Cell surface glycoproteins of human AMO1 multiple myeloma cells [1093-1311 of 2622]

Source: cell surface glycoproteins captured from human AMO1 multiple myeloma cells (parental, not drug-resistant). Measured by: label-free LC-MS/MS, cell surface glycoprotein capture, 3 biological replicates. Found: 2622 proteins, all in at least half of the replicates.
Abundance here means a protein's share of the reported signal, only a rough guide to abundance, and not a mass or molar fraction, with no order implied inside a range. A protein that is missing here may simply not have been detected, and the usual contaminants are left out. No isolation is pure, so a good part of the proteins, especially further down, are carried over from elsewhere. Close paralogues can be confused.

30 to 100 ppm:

| Gene | Description | Usual location |
| --- | --- | --- |
| ACO1 | Cytoplasmic aconitate hydratase | cytoplasm and cytosol |
| ACOT9 | Acyl-coenzyme A thioesterase 9, mitochondrial | mitochondrion |
| ACTL6A | Actin-like protein 6A | nucleus |
| AGPAT5 | 1-acyl-sn-glycerol-3-phosphate acyltransferase epsilon | endoplasmic reticulum and nucleus |
| AKAP8L | A-kinase anchor protein 8-like | nucleus and pml body |
| ALDH9A1 | 4-trimethylaminobutyraldehyde dehydrogenase | cytoplasm and cytosol |
| AP1G1 | AP-1 complex subunit gamma-1 | Golgi and cytoplasmic vesicle |
| APMAP | Adipocyte plasma membrane-associated protein | membrane |
| APPL1 | DCC-interacting protein 13-alpha | early endosome membrane and nucleus |
| ARF5 | ADP-ribosylation factor 5 | Golgi and cytoplasm |
| ARHGAP4 | Rho GTPase-activating protein 4 | cytoplasm |
| ATL3 | Atlastin-3 | endoplasmic reticulum |
| ATP5MK | ATP synthase F(0) complex subunit k, mitochondrial | mitochondrion |
| BCKDHA | 2-oxoisovalerate dehydrogenase subunit alpha, mitochondrial | mitochondrion |
| BMPR2 | Bone morphogenetic protein receptor type-2 | cell membrane |
| BPTF | Nucleosome-remodeling factor subunit BPTF | cytoplasm and nucleus |
| BUB3 | Mitotic checkpoint protein BUB3 | nucleus and chromosome |
| BYSL | Bystin | cytoplasm and nucleus |
| CAMK2D | Calcium/calmodulin-dependent protein kinase type II subunit delta | cell membrane and sarcolemma |
| CARM1 | Histone-arginine methyltransferase CARM1 | nucleus and cytoplasm |
| CCAR1 | Cell division cycle and apoptosis regulator protein 1 | cytoplasm and perinuclear region |
| CHERP | Calcium homeostasis endoplasmic reticulum protein | cytoplasm and perinuclear region |
| CLIC1 | Chloride intracellular channel protein 1 | nucleus and cytoplasm |
| CLINT1 | Clathrin interactor 1 | cytoplasm and perinuclear region |
| COIL | Coilin | nucleus and cajal body |
| COLGALT1 | Procollagen galactosyltransferase 1 | endoplasmic reticulum |
| COQ5 | 2-methoxy-6-polyprenyl-1,4-benzoquinol methylase, mitochondrial | mitochondrion |
| CPD | Carboxypeptidase D | cell membrane |
| CPSF1 | Cleavage and polyadenylation specificity factor subunit 1 | nucleus and nucleoplasm |
| CPSF7 | Cleavage and polyadenylation specificity factor subunit 7 | nucleus and cytoplasm |
| CUL5 | Cullin-5 | nucleus |
| CWC22 | Pre-mRNA-splicing factor CWC22 homolog | nucleus |
| DAD1 | Dolichyl-diphosphooligosaccharide--protein glycosyltransferase subunit DAD1 | endoplasmic reticulum |
| DAP3 | Small ribosomal subunit protein mS29 | mitochondrion |
| DDX20 | Probable ATP-dependent RNA helicase DDX20 | cytoplasm and nucleus |
| DDX50 | ATP-dependent RNA helicase DDX50 | nucleus and nucleolus |
| DDX51 | ATP-dependent RNA helicase DDX51 | nucleus and nucleolus |
| DERL2 | Derlin-2 | endoplasmic reticulum |
| DHCR24 | Delta(24)-sterol reductase | endoplasmic reticulum and Golgi |
| DHX30 | ATP-dependent RNA helicase DHX30 | cytoplasm and mitochondrion |
| DHX37 | Probable ATP-dependent RNA helicase DHX37 | nucleus and nucleolus |
| DIDO1 | Death-inducer obliterator 1 | cytoplasm and nucleus |
| DNAAF5 | Dynein axonemal assembly factor 5 | cytoplasm and dynein axonemal particle |
| DNAJC3 | DnaJ homolog subfamily C member 3 | endoplasmic reticulum |
| DYNLL1 | Dynein light chain 1, cytoplasmic | cytoplasm and cytoskeleton |
| EARS2 | Nondiscriminating glutamyl-tRNA synthetase EARS2, mitochondrial | mitochondrion |
| EFNB1 | Ephrin-B1 | cell membrane and membrane raft |
| EHD4 | EH domain-containing protein 4 | early endosome membrane and recycling endosome membrane |
| EIF2B2 | Translation initiation factor eIF2B subunit beta | cytoplasm and cytosol |
| EIF2B3 | Translation initiation factor eIF2B subunit gamma | cytoplasm and cytosol |
| EIF2B5 | Translation initiation factor eIF2B subunit epsilon | cytoplasm and cytosol |
| EIF2S1 | Eukaryotic translation initiation factor 2 subunit 1 | cytoplasm and stress granule |
| EMD | Emerin | nucleus |
| EML4 | Echinoderm microtubule-associated protein-like 4 | cytoplasm and cytoskeleton |
| EPB41 | Protein 4.1 | cytoplasm and cytoskeleton |
| ERH | Enhancer of rudimentary homolog | nucleus |
| ERLEC1 | Endoplasmic reticulum lectin 1 | endoplasmic reticulum |
| ERN1 | Serine/threonine-protein kinase/endoribonuclease IRE1 | endoplasmic reticulum |
| EXOSC10 | Exosome complex component 10 | cytoplasm and nucleus |
| FAM3C | Protein FAM3C | secreted and cytoplasmic vesicle |
| FAR1 | Fatty acyl-CoA reductase 1 | peroxisome |
| FGD3 | FYVE, RhoGEF and PH domain-containing protein 3 | cytoplasm and cytoskeleton |
| FH | Fumarate hydratase, mitochondrial | mitochondrion and cytoplasm |
| FRYL | Protein furry homolog-like |  |
| FTSJ3 | pre-rRNA 2'-O-ribose RNA methyltransferase FTSJ3 | nucleus and nucleolus |
| FUS | RNA-binding protein FUS | nucleus |
| G3BP1 | Ras GTPase-activating protein-binding protein 1 | cytoplasm and cytosol |
| G3BP2 | Ras GTPase-activating protein-binding protein 2 | cytoplasm and stress granule |
| GAR1 | H/ACA ribonucleoprotein complex subunit 1 | nucleus and nucleolus |
| GEMIN4 | Gem-associated protein 4 | cytoplasm and nucleus |
| GLYR1 | Cytokine-like nuclear factor N-PAC | nucleus and chromosome |
| GNA13 | Guanine nucleotide-binding protein subunit alpha-13 | cell membrane and melanosome |
| GNB1 | Guanine nucleotide-binding protein G(I)/G(S)/G(T) subunit beta-1 |  |
| GOLM2 | Protein GOLM2 | membrane |
| GPC6 | Glypican-6 | cell membrane and secreted |
| GRWD1 | Glutamate-rich WD repeat-containing protein 1 | nucleus and nucleolus |
| GSPT1 | Eukaryotic peptide chain release factor GTP-binding subunit ERF3A |  |
| GTF3C5 | General transcription factor 3C polypeptide 5 | nucleus |
| H2AZ2/H2AZ1 | Histone H2A.V | nucleus and chromosome |
| HMGB1 | High mobility group protein B1 | nucleus and chromosome |
| HS2ST1 | Heparan sulfate 2-O-sulfotransferase 1 | Golgi |
| HSPA13 | Heat shock 70 kDa protein 13 | microsome and endoplasmic reticulum |
| HVCN1 | Voltage-gated hydrogen channel 1 | cell membrane and apical cell membrane |
| IKZF1 | DNA-binding protein Ikaros | nucleus and cytoplasm |
| IL27RA | Interleukin-27 receptor subunit alpha | membrane |
| INTS3 | Integrator complex subunit 3 | nucleus and cytoplasm |
| ITGAV | Integrin alpha-V | cell membrane and cell junction |
| ITPA | Inosine triphosphate pyrophosphatase | cytoplasm |
| KIAA1217 | Sickle tail protein homolog | cytoplasm and cytoskeleton |
| KIF2A | Kinesin-like protein KIF2A | cytoplasm and cytoskeleton |
| KPNA2 | Importin subunit alpha-1 | cytoplasm and nucleus |
| LGMN | Legumain | lysosome |
| LIMD2 | LIM domain-containing protein 2 | cytoplasm and nucleus |
| LRRC14B | Leucine-rich repeat-containing protein 14B |  |
| LSR | Lipolysis-stimulated lipoprotein receptor | cell membrane and cell junction |
| MACROH2A1 | Core histone macro-H2A.1 | nucleus and chromosome |
| MAP1S | Microtubule-associated protein 1S | nucleus and cytoplasm |
| MAT2A | S-adenosylmethionine synthase isoform type-2 |  |
| MCAM | Cell surface glycoprotein MUC18 | membrane |
| MEF2D | Myocyte-specific enhancer factor 2D | nucleus |
| MEPCE | 7SK snRNA methylphosphate capping enzyme | nucleus |
| MGAT2 | Alpha-1,6-mannosyl-glycoprotein 2-beta-N-acetylglucosaminyltransferase | Golgi |
| MLH1 | DNA mismatch repair protein Mlh1 | nucleus and chromosome |
| MMS19 | MMS19 nucleotide excision repair protein homolog | nucleus and cytoplasm |
| MRPL15 | Large ribosomal subunit protein uL15m | mitochondrion |
| MRPL22 | Large ribosomal subunit protein uL22m | mitochondrion |
| MRPL38 | Large ribosomal subunit protein mL38 | mitochondrion |
| MRPL43 | Large ribosomal subunit protein mL43 | mitochondrion |
| MRPS22 | Small ribosomal subunit protein mS22 | mitochondrion |
| MRPS24 | Small ribosomal subunit protein uS3m | mitochondrion |
| MT-ATP8 | ATP synthase F(0) complex subunit 8 | mitochondrion |
| MTOR | Serine/threonine-protein kinase mTOR | lysosome and endoplasmic reticulum |
| MTX1 | Metaxin-1 | membrane and mitochondrion |
| MYL12A/MYL12B/MYL9 | Myosin regulatory light chain 12A |  |
| NCKAP1L | Nck-associated protein 1-like | cell membrane and cytoplasm |
| NDUFA2 | NADH dehydrogenase [ubiquinone] 1 alpha subcomplex subunit 2 | mitochondrion |
| NFXL1 | NF-X1-type zinc finger protein NFXL1 | membrane |
| NIBAN1 | Protein Niban 1 | cytoplasm and membrane |
| NIPBL | Nipped-B-like protein | nucleus and chromosome |
| NOL10 | Nucleolar protein 10 | nucleus and nucleolus |
| NOL11 | Nucleolar protein 11 | nucleus and nucleolus |
| NOLC1 | Nucleolar and coiled-body phosphoprotein 1 | nucleus and nucleolus |
| NQO1 | NAD(P)H dehydrogenase [quinone] 1 | cytoplasm and cytosol |
| NUDC | Nuclear migration protein nudC | cytoplasm and cytoskeleton |
| NUP85 | Nuclear pore complex protein Nup85 | nucleus and nuclear pore complex |
| OS9 | Protein OS-9 | endoplasmic reticulum |
| PAF1 | RNA polymerase II-associated factor 1 homolog | nucleus |
| PFAS | Phosphoribosylformylglycinamidine synthase | cytoplasm |
| PFN1 | Profilin-1 | cytoplasm and cytoskeleton |
| PIGS | GPI-anchor transamidase component PIGS | endoplasmic reticulum |
| PMPCB | Mitochondrial-processing peptidase subunit beta | mitochondrion |
| PNN | Pinin | nucleus and cell junction |
| POLDIP2 | Polymerase delta-interacting protein 2 | mitochondrion and nucleus |
| POLR1E | DNA-directed RNA polymerase I subunit RPA49 | nucleus and nucleolus |
| POLRMT | DNA-directed RNA polymerase, mitochondrial | mitochondrion |
| PPA1 | Inorganic pyrophosphatase | cytoplasm |
| PPP6C | Serine/threonine-protein phosphatase 6 catalytic subunit | mitochondrion and cytoplasm |
| PPP6R1 | Serine/threonine-protein phosphatase 6 regulatory subunit 1 | cytoplasm |
| PRDX2 | Peroxiredoxin-2 | cytoplasm |
| PRMT5 | Protein arginine N-methyltransferase 5 | cytoplasm and nucleus |
| PSMA1 | Proteasome subunit alpha type-1 | cytoplasm and nucleus |
| PSMD4 | 26S proteasome non-ATPase regulatory subunit 4 |  |
| PSMD5 | 26S proteasome non-ATPase regulatory subunit 5 |  |
| PSMD8 | 26S proteasome non-ATPase regulatory subunit 8 |  |
| PSMD9 | 26S proteasome non-ATPase regulatory subunit 9 |  |
| PTPN1 | Tyrosine-protein phosphatase non-receptor type 1 | endoplasmic reticulum |
| PUF60 | Poly(U)-binding-splicing factor PUF60 | nucleus |
| PYCR2 | Pyrroline-5-carboxylate reductase 2 | cytoplasm and mitochondrion |
| RAB11B/RAB11A | Ras-related protein Rab-11B | recycling endosome membrane and cytoplasmic vesicle |
| RAB8A | Ras-related protein Rab-8A | cell membrane and Golgi |
| RAE1 | mRNA export factor RAE1 | cytoplasm and nucleus |
| RAF1 | RAF proto-oncogene serine/threonine-protein kinase | cytoplasm and cell membrane |
| RARS2 | Probable arginine--tRNA ligase, mitochondrial | mitochondrion |
| RB1 | Retinoblastoma-associated protein | nucleus and cytoplasm |
| RCN1 | Reticulocalbin-1 | endoplasmic reticulum |
| RCN2 | Reticulocalbin-2 | endoplasmic reticulum |
| RECQL | ATP-dependent DNA helicase Q1 | nucleus |
| RFC1 | Replication factor C subunit 1 | nucleus |
| RFC2 | Replication factor C subunit 2 | nucleus |
| RHEB | GTP-binding protein Rheb | endomembrane system and lysosome |
| RPA1 | Replication protein A 70 kDa DNA-binding subunit | nucleus and pml body |
| RPL22L1 | Ribosomal protein eL22-like |  |
| RPL23A | Large ribosomal subunit protein uL23 | cytoplasm and nucleus |
| RPL36 | Large ribosomal subunit protein eL36 | cytoplasm and cytosol |
| RPS19 | Small ribosomal subunit protein eS19 | cytoplasm and nucleus |
| RTCB | RNA-splicing ligase RtcB homolog | nucleus and cytoplasm |
| RTN4 | Reticulon-4 | endoplasmic reticulum and cell membrane |
| S100A6 | Protein S100-A6 | nucleus and cytoplasm |
| SAP18 | Histone deacetylase complex subunit SAP18 | nucleus and cytoplasm |
| SCPEP1 | Retinoid-inducible serine carboxypeptidase | secreted |
| SEC23B | Protein transport protein Sec23B | cytoplasmic vesicle and copii-coated vesicle membrane |
| SEC23IP | SEC23-interacting protein | cytoplasmic vesicle and copii-coated vesicle membrane |
| SF3A2 | Splicing factor 3A subunit 2 | nucleus |
| SF3B5 | Splicing factor 3B subunit 5 | nucleus |
| SIN3A | Paired amphipathic helix protein Sin3a | nucleus and nucleolus |
| SIT1 | Signaling threshold-regulating transmembrane adapter 1 | cell membrane |
| SLC26A6 | Solute carrier family 26 member 6 | cell membrane and apical cell membrane |
| SLC35E1 | Solute carrier family 35 member E1 | membrane |
| SLC5A3 | Sodium/myo-inositol cotransporter | apical cell membrane and basolateral cell membrane |
| SLC7A11 | Cystine/glutamate transporter | cell membrane and cell projection |
| SMARCAD1 | SWI/SNF-related matrix-associated actin-dependent regulator of chromatin subfamily A containing DEAD/H box 1 | nucleus and chromosome |
| SNX2 | Sorting nexin-2 | early endosome membrane and cell projection |
| SPTLC1 | Serine palmitoyltransferase 1 | endoplasmic reticulum |
| SQOR | Sulfide:quinone oxidoreductase, mitochondrial | mitochondrion |
| SRSF1 | Serine/arginine-rich splicing factor 1 | cytoplasm and nucleus |
| SRSF11 | Serine/arginine-rich splicing factor 11 | nucleus |
| STAT3 | Signal transducer and activator of transcription 3 | cytoplasm and nucleus |
| STRBP | Spermatid perinuclear RNA-binding protein | cytoplasm |
| SUMF2 | Inactive C-alpha-formylglycine-generating enzyme 2 | endoplasmic reticulum |
| SUN1 | SUN domain-containing protein 1 | nucleus |
| TAPBP | Tapasin | endoplasmic reticulum |
| TBL3 | Transducin beta-like protein 3 | nucleus and nucleolus |
| TIMM21 | Mitochondrial import inner membrane translocase subunit Tim21 | mitochondrion |
| TIMM29 | Mitochondrial import inner membrane translocase subunit Tim29 | mitochondrion |
| TKFC | Triokinase/FMN cyclase |  |
| TMEM263 | Transmembrane protein 263 | membrane |
| TMEM94 | Transmembrane protein 94 | endoplasmic reticulum |
| TMEM97 | Sigma intracellular receptor 2 | rough endoplasmic reticulum membrane and nucleus |
| TOMM22 | Mitochondrial import receptor subunit TOM22 homolog | mitochondrion |
| TOR1AIP1 | Torsin-1A-interacting protein 1 | nucleus |
| TXNDC11 | Thioredoxin domain-containing protein 11 | endoplasmic reticulum |
| UBE4A | Ubiquitin conjugation factor E4 A | cytoplasm |
| UGDH | UDP-glucose 6-dehydrogenase |  |
| UQCRQ | Cytochrome b-c1 complex subunit 8 | mitochondrion |
| USP34 | Ubiquitin carboxyl-terminal hydrolase 34 |  |
| USP36 | Ubiquitin carboxyl-terminal hydrolase 36 | nucleus and nucleolus |
| UTP11 | Probable U3 small nucleolar RNA-associated protein 11 | nucleus and nucleolus |
| VAC14 | Protein VAC14 homolog | endosome membrane and microsome membrane |
| VPS35 | Vacuolar protein sorting-associated protein 35 | cytoplasm and membrane |
| WASHC4 | WASH complex subunit 4 | early endosome |
| WDR1 | WD repeat-containing protein 1 | cytoplasm and cytoskeleton |
| WDR75 | WD repeat-containing protein 75 | nucleus and nucleolus |
| YARS2 | Tyrosine--tRNA ligase, mitochondrial | mitochondrion |
| YBX1 | Y-box-binding protein 1 | cytoplasm and nucleus |
| YWHAZ | 14-3-3 protein zeta/delta | cytoplasm and melanosome |
| ZMPSTE24 | CAAX prenyl protease 1 homolog | endoplasmic reticulum and nucleus |
| ZNF384 | Zinc finger protein 384 | nucleus |
| ZNF622 | Cytoplasmic 60S subunit biogenesis factor ZNF622 | cytoplasm and nucleus |
| ZW10 | Centromere/kinetochore protein zw10 homolog | cytoplasm and endoplasmic reticulum |